## POFUT2 (GDP-fucose protein O-fucosyltransferase 2) in Homo sapiens (entries 1 to 258 of 516)

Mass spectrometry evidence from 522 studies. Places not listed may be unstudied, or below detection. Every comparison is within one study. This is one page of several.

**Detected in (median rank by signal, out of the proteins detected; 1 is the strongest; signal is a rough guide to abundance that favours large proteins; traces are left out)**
• inner annulus fibrosus; #190 of 970 (1 study)
• NP/inner annulus fibrosus; #200 of 990 (1 study)
• outer annulus fibrosus; #280 of 1500 (1 study)
• nucleus pulposus; #220 of 830 (1 study)
• valve interstitial cells; #740 of 7600 (1 study)
• cultured adipocytes; #660 of 6000 (1 study)
• MRC-5 cells; #690 of 5900 (1 study)
• MRC-5 cells (Homo sapiens with Simian adenovirus Y25 with Severe acute respiratory syndrome coronavirus 2); #760 of 5900 (1 study)
• fibroblasts (Homo sapiens with Human betaherpesvirus 5); #840 of 6900 (1 study)
• articular chondrocytes; #1000 of 7200 (1 study)
• astrocytes (Homo sapiens with Human immunodeficiency virus 1 with Severe acute respiratory syndrome coronavirus 2); #980 of 5600 (1 study)
• placenta barrier model; #1100 of 7000 (1 study)
• choroid plexus organoids; #1100 of 6300 (1 study)
• astrocytes (Homo sapiens with Severe acute respiratory syndrome coronavirus 2); #1000 of 5600 (1 study)
• iPSC-derived endothelial cells; #1100 of 6700 (1 study)
• hepatic stellate cells; #1100 of 6400 (1 study)
• lentoid bodies; #1400 of 8700 (1 study)
• Hep3B2.1-7 cells; #1200 of 6600 (1 study)
• Hs 578T cells; #1200 of 5600 (2 studies, 1000 to 1300)
• blood outgrowth endothelial cells; #1400 of 8300 (1 study)
• cancer-associated fibroblasts; #1300 of 6700 (2 studies, 890 to 1700)
• cytotrophoblast progenitor cells; #880 of 2900 (1 study)
• DKFZ-BT66 cells; #1200 of 5700 (1 study)
• ARPE-19 cells; #1300 of 6600 (2 studies, 1100 to 1600)
• soleus muscle; #1300 of 5800 (1 study)
• dental pulp stem cells; #1200 of 4400 (1 study)
• NCH82 cells; #910 of 2600 (1 study)
• astrocytes; #1200 of 4800 (2 studies, 710 to 1800)
• cartilage chondrocytes; #1000 of 3100 (1 study)
• LGG275 astrocytoma cells; #1300 of 5300 (1 study)
• iPSC-derived retinal pigment epithelium; #1600 of 7600 (1 study)
• bone marrow mesenchymal stromal cells; #1300 of 4800 (2 studies, 860 to 1700)
• HFFF2 cells; #1500 of 6700 (1 study)
• cholangiocytes; #1600 of 7500 (1 study)
• Tig120 fibroblasts; #1100 of 3500 (1 study)
• exocrine pancreas parenchyma; #1500 of 5900 (1 study)
• IMR-90 cells; #1700 of 7500 (1 study)
• MO3.13 cells; #880 of 2000 (1 study)
• midbrain organoids; #1600 of 6300 (1 study)
• iPSC-derived cardioids; #1400 of 4600 (1 study)
• myoblasts; #1200 of 3400 (1 study)
• myoblasts (Homo sapiens with Zika virus); #1200 of 3300 (1 study)
• fibroblasts; #1700 of 6800 (5 studies, 1000 to 2300)
• kidney tubular epithelial cells; #2000 of 9200 (1 study)
• iPSC-derived astrocytes (Homo sapiens with JC polyomavirus); #1800 of 7600 (1 study)
• SaOS-2 cells; #1500 of 5400 (2 studies, 760 to 2300)
• differentiated neurons; #1200 of 3200 (1 study)
• liver endothelial cells; #1900 of 8400 (1 study)
• WI-38 cells; #1100 of 2500 (1 study)
• hESC-derived organoids; #1800 of 7200 (1 study)
• HFF-1 cells (Homo sapiens with Human betaherpesvirus 5); #1500 of 5100 (1 study)
• pancreatic stellate cells; #1400 of 4200 (1 study)
• femoral artery; #1300 of 3600 (1 study)
• mesangial cells; #1800 of 6800 (1 study)
• PC-3 cells; #1800 of 6900 (7 studies, 1100 to 4100)
• endometrial stromal cells; #800 of 1300 (1 study)
• diffuse intrinsic pontine glioma cells; #1400 of 3800 (1 study)
• iPSC-derived astrocytes; #1900 of 6800 (4 studies, 890 to 2800)
• HFFF-TERT fibroblasts (Homo sapiens with Human betaherpesvirus 5); #1900 of 7000 (2 studies, 1800 to 2000)
• bone marrow stromal stem cells; #1400 of 3700 (1 study)
• dermal fibroblasts; #1700 of 5700 (9 studies, middle half 1400 to 1900)
• cardiac fibroblasts; #1300 of 3200 (2 studies, 1200 to 1400)
• neuroepithelial stem cells; #1300 of 3200 (1 study)
• glioblastoma primary cells; #1300 of 3200 (1 study)
• pericytes; #1900 of 6500 (1 study)
• BT-20 cells; #2100 of 8100 (1 study)
• GAMG cells; #2000 of 7000 (2 studies, 1300 to 2700)
• HFFF2 cells (Homo sapiens with Human betaherpesvirus 5); #2000 of 6800 (1 study)
• liver sinusoidal endothelial cells; #2000 of 6800 (1 study)
• synovial fibroblasts; #1900 of 6000 (1 study)
• 3D bone model; #1400 of 3300 (1 study)
• pancreatic duct-like organoids; #1800 of 5200 (2 studies, 1500 to 2000)
• BJ fibroblasts; #1200 of 2500 (1 study)
• TIG-3 cells; #2000 of 6700 (1 study)
• embryoid bodies; #2100 of 7200 (1 study)
• myotubes; #1800 of 4800 (1 study)
• granulosa cells; #1600 of 4000 (4 studies, 1400 to 1800)
• cardiac endothelial cells; #2300 of 8400 (1 study)
• OVCAR-3 cells; #2400 of 8700 (2 studies, 2200 to 2600)
• lung endothelial cells; #2400 of 8500 (1 study)
• iPSC-derived neural cells; #2400 of 8300 (1 study)
• HFF-1 cells; #1800 of 4700 (4 studies, 1100 to 2600)
• A-498 cells; #2300 of 7400 (1 study)
• differentiated neural progenitor cells; #2100 of 5900 (1 study)
• LP-1 cells; #2400 of 8100 (1 study)
• fibroblasts (Homo sapiens with Murine respirovirus); #2300 of 7300 (1 study)
• SGBS preadipocytes; #1400 of 2600 (1 study)
• Huh7 cells (Homo sapiens with MERS coronavirus); #2300 of 6900 (1 study)
• skeletal muscle myotubes; #1600 of 3400 (2 studies)
• N/TERT-1 keratinocytes; #2300 of 6900 (1 study)
• kidney endothelial cells; #2600 of 8500 (1 study)
• pancreatic neuroendocrine neoplasm; #2300 of 7000 (1 study)
• urothelial tumor cells; #1700 of 3700 (1 study)
• esophagus; #1200 of 1900 (1 study)
• osteoblasts; #2400 of 7100 (1 study)
• RPE1 cells; #1900 of 4200 (2 studies, 1800 to 1900)
• cerebral organoids; #2300 of 6500 (6 studies, 1100 to 2600)
• bronchial epithelial cells (Homo sapiens with Severe acute respiratory syndrome coronavirus 2); #2100 of 5400 (1 study)
• RD cells; #2500 of 7700 (2 studies, 2200 to 2900)
• HFF-1 cells (Homo sapiens with Monkeypox virus); #1600 of 3000 (1 study)
• aortic smooth muscle cells; #2100 of 5300 (1 study)
• OPM-2 cells; #2600 of 8100 (1 study)
• HUVEC; #2400 of 6500 (5 studies, 2100 to 2700)
• foreskin fibroblasts; #1600 of 3000 (3 studies, 1400 to 1700)
• brain endothelial cells; #2700 of 8500 (1 study)
• iPSC-derived cardiomyocytes; #2400 of 6300 (4 studies, 1900 to 3600)
• pericytes (Homo sapiens with Human immunodeficiency virus 1 with Severe acute respiratory syndrome coronavirus 2); #2400 of 6500 (1 study)
• Panc-1 cells; #2400 of 6600 (5 studies, 2000 to 2700)
• bronchial epithelial cells (Homo sapiens with Severe acute respiratory syndrome-related coronavirus); #2200 of 5400 (1 study)
• neurons; #2300 of 5800 (1 study)
• SK-MEL-28 cells; #3200 of 11000 (1 study)
• trophectoderm stem cells; #1700 of 3000 (1 study)
• coronary artery endothelial cells; #2100 of 4700 (3 studies, 1100 to 2300)
• glioblastoma cells; #2500 of 6800 (4 studies, 1200 to 3700)
• aortic endothelial cells; #2900 of 8600 (1 study)
• SNU-423 cells; #2500 of 6600 (1 study)
• hTERT RPE-1 cells; #2600 of 7100 (3 studies, 1600 to 3200)
• induced hepatocytes; #2400 of 5900 (1 study)
• double-positive cells; #2400 of 5800 (1 study)
• temporal artery; #2000 of 4200 (1 study)
• iPSC-derived cardiac cells; #2600 of 6800 (1 study)
• pericytes (Homo sapiens with Severe acute respiratory syndrome coronavirus 2); #2500 of 6500 (1 study)
• skin fibroblasts; #2000 of 4100 (7 studies, 1300 to 2800)
• Huh7 cells (Homo sapiens with SARS coronavirus); #2600 of 6500 (1 study)
• bronchial epithelial cells; #2400 of 5500 (1 study)
• HSMM-C3 cells; #2000 of 4100 (1 study)
• PNT1A cells; #2300 of 5300 (1 study)
• KGN cells; #2000 of 4100 (3 studies, 1300 to 2400)
• sperm; #2300 of 5000 (3 studies, 1800 to 2800)
• LPS141 cells; #2600 of 6600 (1 study)
• NCI-H1568 cells; #2700 of 7200 (1 study)
• endothelial colony forming cells; #2900 of 8300 (1 study)
• RH36 cells; #2100 of 4300 (1 study)
• adipose-derived stem cells; #1800 of 3100 (1 study)
• limbal epithelial stem cells; #2100 of 4100 (1 study)
• mammary epithelial and breast cancer cell lines; #2100 of 4300 (1 study)
• K029A cells; #2700 of 6600 (1 study)
• NCI-H2030 cells; #2500 of 5600 (2 studies, 2400 to 2500)
• bone marrow mesenchymal stem cells; #2500 of 5500 (2 studies, 1300 to 3600)
• cervical squamous cell carcinoma cells; #2600 of 6300 (1 study)
• breast tumor; #2700 of 6700 (1 study)
• Huh7 cells (Homo sapiens with Severe acute respiratory syndrome coronavirus 2); #2600 of 5900 (2 studies, 2200 to 3000)
• iPSC-derived midbrain dopaminergic neurons; #2800 of 6800 (2 studies, 2300 to 3200)
• HMC3 cells; #3000 of 8100 (2 studies, 2600 to 3500)
• DKFZ-BT40 cells; #2500 of 5600 (1 study)
• HepG2 cells; #2800 of 7000 (16 studies, middle half 2200 to 3500)
• SW1710 cells; #1700 of 2500 (1 study)
• OV231 cells; #2900 of 7200 (1 study)
• Huh7 cells; #3000 of 7600 (7 studies, 2100 to 4200)
• iPSC-derived neuronal cells; #3000 of 7600 (1 study)
• NCI-H660 cells; #3300 of 9500 (1 study)
• enteroids; #2700 of 6300 (1 study)
• tumor pericytes; #2600 of 5600 (1 study)
• SK-N-SH cells (Homo sapiens with Severe acute respiratory syndrome coronavirus 2); #2400 of 4600 (1 study)
• DAOY cells; #2700 of 5900 (2 studies, 2100 to 3300)
• KURAMOCHI cells; #2500 of 5100 (1 study)
• MCF7 cells; #3100 of 7800 (5 studies, 2100 to 5200)
• fibroblasts (Homo sapiens with human cytomegalovirus); #2800 of 6600 (1 study)
• bone marrow mesenchymal progenitor cells; #2000 of 3500 (1 study)
• SNU-387 cells; #2800 of 6300 (2 studies, 2000 to 3500)
• 22Rv1 cells; #2900 of 7000 (2 studies)
• U2OS cells; #2900 of 7000 (8 studies, middle half 2500 to 3600)
• H441 cells; #3100 of 7700 (2 studies, 2900 to 3300)
• NCI-H1650 cells; #2000 of 3300 (1 study)
• synovial membrane; #2900 of 7000 (1 study)
• endothelial cells; #2300 of 4300 (1 study)
• intestinal epithelial cell monolayers; #2600 of 5500 (1 study)
• embryonic stem cells; #3400 of 9000 (3 studies, 3000 to 4400)
• HFFF-TERT fibroblasts (Homo sapiens with human cytomegalovirus); #2700 of 5800 (1 study)
• MDA-MB-231 cells; #2900 of 6800 (10 studies, middle half 2000 to 3300)
• colorectal cancer organoids; #2900 of 6400 (1 study)
• neural progenitor cells; #3000 of 7300 (3 studies, 2500 to 4000)
• rectal cancer; #2300 of 4000 (1 study)
• BT-549 cells; #3000 of 7000 (3 studies, 1900 to 3200)
• proximal tubular epithelial cells; #2900 of 6400 (1 study)
• urothelial tumoroids; #2200 of 3800 (1 study)
• Merkel cell carcinoma xenograft tumor (Homo sapiens with Mus musculus); #3700 of 11000 (1 study)
• WM239A cells; #3100 of 7200 (1 study)
• retinal pigment epithelium; #3100 of 7100 (1 study)
• peripheral blood leukemia cells; #2800 of 5800 (1 study)
• HFF cells infected with parasites (Toxoplasma gondii with Homo sapiens); #2300 of 4000 (1 study)
• melanoma; #3100 of 7400 (2 studies, 1800 to 4500)
• mesenchymal stem cells; #2500 of 4800 (4 studies, 960 to 4100)
• NCI-H838 cells; #2100 of 3100 (1 study)
• lung microvascular endothelial cells; #2500 of 4600 (1 study)
• intestinal organoid monolayers (Homo sapiens with microbial community); #3000 of 6300 (1 study)
• BT40 cells; #2500 of 4600 (1 study)
• umbilical vein endothelial cells; #2800 of 5600 (4 studies, 1800 to 3600)
• craniopharyngioma; #2200 of 3600 (1 study)
• iPSC-derived myoblasts; #2800 of 5700 (1 study)
• MCF7 and T47D cells; #3200 of 7400 (1 study)
• UM-UC-3 cells; #2100 of 3100 (1 study)
• HT-1080 cells; #3000 of 6600 (4 studies, 2600 to 3600)
• brain microvascular endothelial cells; #2600 of 4900 (5 studies, 2300 to 5100)
• kidney; #2800 of 5400 (2 studies, 2500 to 3100)
• skin tumor; #3000 of 6500 (1 study)
• skin; #2100 of 3000 (1 study)
• MIA PaCa-2 cells; #3000 of 6500 (6 studies, 2200 to 4200)
• colorectal tumor; #3400 of 8000 (2 studies, 2000 to 4700)
• LNCaP cells; #3100 of 6600 (3 studies, 2200 to 4100)
• SH-SY5Y cells; #3500 of 8400 (9 studies, middle half 2900 to 3700)
• H1299 cells; #3300 of 7500 (2 studies, 1200 to 5400)
• 1BR3-hTERT cells; #3300 of 7400 (1 study)
• dermal microvascular endothelial cells; #3100 of 6700 (2 studies, 2000 to 4200)
• medulloblastoma tumor; #3500 of 8300 (1 study)
• occipital artery; #2500 of 4200 (1 study)
• iPSC-derived podocytes; #2200 of 3400 (1 study)
• OVCAR-8 cells; #3000 of 6000 (1 study)
• hepatocytes; #2800 of 5200 (2 studies, 2300 to 3300)
• U-87 MG cells; #3300 of 7400 (3 studies, 1500 to 3900)
• iPSC-derived midbrain progenitor cells; #3200 of 6700 (1 study)
• A2780 cells; #3300 of 7300 (3 studies, 3300 to 5000)
• T47D cells; #3000 of 5800 (2 studies, 2900 to 3100)
• left ventricle; #3100 of 6200 (3 studies, 2800 to 3500)
• telencephalic organoids; #3000 of 5900 (1 study)
• lung; #3700 of 8800 (3 studies, 2400 to 4400)
• prostate cancer organoids; #3300 of 7100 (1 study)
• aortic valve; #2400 of 3800 (1 study)
• NCI-H1975 cells; #3500 of 7900 (1 study)
• heart left ventricle; #3200 of 6800 (2 studies, 3100 to 3400)
• U251 cells; #2900 of 5400 (3 studies, 2300 to 3400)
• HK-2 cells; #2700 of 4600 (2 studies, 2600 to 2700)
• HFFF-TERT fibroblasts; #3300 of 6900 (2 studies, 2900 to 3600)
• Caco-2 cells; #3100 of 6000 (4 studies, 1700 to 4400)
• head and neck squamous cell carcinoma tumor; #3800 of 9200 (1 study)
• patient-derived tumoroids; #3200 of 6600 (1 study)
• cultured cancer cells; #3600 of 8300 (1 study)
• pancreatic tumor; #3600 of 8200 (2 studies, 3500 to 3700)
• HFFF-TERT fibroblasts (Homo sapiens with Vaccinia virus); #3300 of 6900 (2 studies, 3100 to 3500)
• OECM-1 cells; #3300 of 6700 (1 study)
• cancer cell lines; #3300 of 6900 (2 studies, 2500 to 4200)
• pancreatic islets; #3100 of 5800 (2 studies, 2300 to 3900)
• cardiac organoids; #2900 of 5100 (2 studies, 2500 to 3300)
• urinary bladder; #2800 of 4600 (1 study)
• AC16 cells (Homo sapiens with Severe acute respiratory syndrome coronavirus 2); #2700 of 4400 (1 study)
• OV81.2 cells; #3500 of 7200 (1 study)
• SU.86.86 cells; #3700 of 7900 (1 study)
• interventricular septum; #3000 of 5400 (1 study)
• RCC4 cells; #3300 of 6300 (1 study)
• pancreas; #3300 of 6400 (2 studies, 2800 to 3800)
• BJ-5ta cells; #3300 of 6400 (1 study)
• neural stem cells; #3800 of 8400 (2 studies, 2500 to 5100)
• bladder cancer cell lines; #2900 of 4900 (1 study)
• right atrium; #3000 of 5300 (1 study)
• subcutaneous adipose tissue; #2900 of 4800 (2 studies, 2100 to 3700)
• BT-474 cells; #3600 of 7300 (2 studies, 3100 to 4100)
• nasal epithelium ALI culture; #2800 of 4300 (1 study)
• trophectoderm-like cells; #3900 of 8600 (1 study)
• HAP1 cells; #3600 of 7200 (5 studies, 3300 to 5900)
• A549 cells (Homo sapiens with Simian adenovirus Y25 with Severe acute respiratory syndrome coronavirus 2); #3400 of 6400 (1 study)
• left atrium; #3100 of 5300 (1 study)
• DU145 cells; #3400 of 6200 (2 studies, 3100 to 3600)
• cortical organoids; #3000 of 4900 (3 studies, 2400 to 4000)
• H4 cells; #3100 of 5100 (1 study)
• 293T cells (Homo sapiens with Severe acute respiratory syndrome coronavirus 2); #3700 of 7600 (1 study)
• nasal epithelium ALI culture (Homo sapiens with Severe acute respiratory syndrome coronavirus 2); #2800 of 4300 (1 study)
• liver spheroids; #3300 of 5900 (1 study)
• induced neurons; #3700 of 7600 (3 studies, 1800 to 4500)